## Ube2m – Ubiquitin-conjugating enzyme E2M in Rattus norvegicus [D3ZNQ6]

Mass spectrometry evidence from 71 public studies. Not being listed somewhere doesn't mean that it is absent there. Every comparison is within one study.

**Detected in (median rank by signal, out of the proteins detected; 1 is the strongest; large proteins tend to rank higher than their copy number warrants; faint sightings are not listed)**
* spermatids [no. 260 of 4200 (1 study)]
* spermatocytes [no. 310 of 4300 (1 study)]
* cerebellar white matter [no. 360 of 4900 (1 study)]
* cerebellum molecular layer [no. 470 of 5100 (1 study)]
* INS-1E cells [no. 610 of 6300 (2 studies, 500 to 710)]
* PC12 cells [no. 500 of 3700 (2 studies, 320 to 680)]
* testis [no. 560 of 4400 (2 studies, 480 to 650)]
* heart primordium [no. 760 of 7200 (1 study)]
* primitive heart tube [no. 760 of 7100 (1 study)]
* nucleus accumbens [no. 730 of 5900 (2 studies, 450 to 1000)]
* cultured neuronal cells [no. 780 of 6300 (1 study)]
* trigeminal ganglion [no. 710 of 4800 (1 study)]
* spinal cord [no. 900 of 6700 (2 studies, 740 to 1100)]
* NR8383 cells [no. 860 of 6000 (1 study)]
* cortical neurons [no. 650 of 3300 (2 studies, 400 to 900)]
* oligodendrocyte precursor cells [no. 700 of 3400 (1 study)]
* frontal cortex [no. 940 of 5800 (2 studies, 750 to 1100)]
* cardiomyocytes [no. 820 of 4000 (3 studies, 730 to 930)]
* kidney tubules [no. 1000 of 5900 (1 study)]
* submandibular gland [no. 920 of 4700 (1 study)]
* cerebrospinal fluid [no. 430 of 990 (1 study)]
* INS-1 cells [no. 990 of 5000 (1 study)]
* right ventricle [no. 1000 of 5300 (1 study)]
* bone marrow mesenchymal stromal cells [no. 1300 of 7300 (1 study)]
* Sertoli cells [no. 990 of 4400 (1 study)]
* hippocampus [no. 1000 of 4600 (8 studies, middle half 850 to 1200)]
* heart left ventricle [no. 870 of 3300 (3 studies, 850 to 1200)]
* kidney [no. 1200 of 6200 (4 studies, 1200 to 1300)]
* right atrium [no. 1200 of 5700 (1 study)]
* medial amygdala [no. 1100 of 4500 (1 study)]
* brain [no. 990 of 3600 (4 studies, 880 to 1100)]
* left ventricle [no. 1200 of 5400 (1 study)]
* skeletal muscle [no. 970 of 3400 (1 study)]
* left atrium [no. 1300 of 5600 (1 study)]
* cardiac fibroblasts [no. 910 of 2800 (1 study)]
* thymus [no. 1100 of 3800 (1 study)]
* glomerulus [no. 1400 of 6200 (1 study)]
* heart [no. 1200 of 4400 (7 studies, 630 to 1500)]
* neurointermediate lobe of pituitary [no. 1600 of 7400 (2 studies)]
* lung [no. 1800 of 7600 (2 studies, 1200 to 2300)]
* bronchoalveolar lavage fluid [no. 690 of 1100 (1 study)]
* plantaris muscle [no. 710 of 1100 (1 study)]
* liver [no. 1500 of 3900 (6 studies, 820 to 1800)]
* urine [no. 1000 of 1900 (1 study)]
* colon [no. 1000 of 1800 (1 study)]
* spinal dorsal horn [no. 1000 of 1700 (1 study)]
* neocortex [no. 1400 of 3300 (1 study)]
* RCS cells [no. 1500 of 3400 (1 study)]
* astrocytes [no. 1600 of 3700 (1 study)]
* medial prefrontal cortex [no. 1900 of 4500 (1 study)]
* ovary [no. 1500 of 2400 (1 study)]
* atrial cardiomyocytes [no. 2100 of 4400 (1 study)]
* R28 cells [no. 2900 of 4200 (1 study)]

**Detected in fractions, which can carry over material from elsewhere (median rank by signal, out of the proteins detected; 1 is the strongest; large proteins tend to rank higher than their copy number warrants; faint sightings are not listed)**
* INS-1E cells, cytoplasm [no. 340 of 6800 (1 study)]
* hippocampus, synaptoneurosomes [no. 970 of 3800 (1 study)]
* frontal cortex, synaptosomes [no. 1400 of 6700 (1 study)]

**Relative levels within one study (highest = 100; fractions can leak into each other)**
* testis 100, skeletal muscle 42, kidney 38, lung 32
* fractions of INS-1E cells: cytoplasm 100, whole 32, nucleus 1, membranes 1

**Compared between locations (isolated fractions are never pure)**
* Rattus norvegicus | brain vs liver | 1.8× higher (n=3)
* Rattus norvegicus INS-1E cells | cytoplasm vs total lysate | 2.2× higher (n=3)
* Rattus norvegicus INS-1E cells | membrane fraction vs total lysate | 43× lower (n=3)
* Rattus norvegicus INS-1E cells | nucleus vs total lysate | 30× lower (n=3)
* Rattus norvegicus | testis vs kidney | 2.7× higher (n=4)

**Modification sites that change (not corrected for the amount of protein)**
* S28 phosphorylation (D3ZNQ6): differentiated rat L6 myotubes | DNP vs untreated | 16× higher (n=4)
* S28 phosphorylation (D3ZNQ6): differentiated rat L6 myotubes | aripiprazole vs untreated | quantified only in aripiprazole (n=4)